== Trypanosoma cruzi TCDM_04102 – AAA+ ATPase domain-containing protein ==

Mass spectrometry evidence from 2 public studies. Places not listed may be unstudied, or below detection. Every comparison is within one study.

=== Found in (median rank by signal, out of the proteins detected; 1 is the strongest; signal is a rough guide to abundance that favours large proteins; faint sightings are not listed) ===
- cultured cells — rank 46 of 3400 (2 studies, 36 to 55)
- cultured cells (Trypanosoma cruzi with Rattus norvegicus) — rank 46 of 3100 (1 study)

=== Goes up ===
- metacyclic trypomastigotes vs epimastigotes, in Trypanosoma cruzi Sylvio X10 metacyclic trypomastigotes purified from culture vs Trypanosoma cruzi Sylvio X10 epimastigotes from axenic culture: 3-fold (n=4)
- cell-derived trypomastigotes vs epimastigotes, in Trypanosoma cruzi Sylvio X10 cell culture-derived trypomastigotes from infected H9-C2 cardiomyocyte cultures vs Trypanosoma cruzi Sylvio X10 epimastigotes from axenic culture: 2.4-fold (n=4)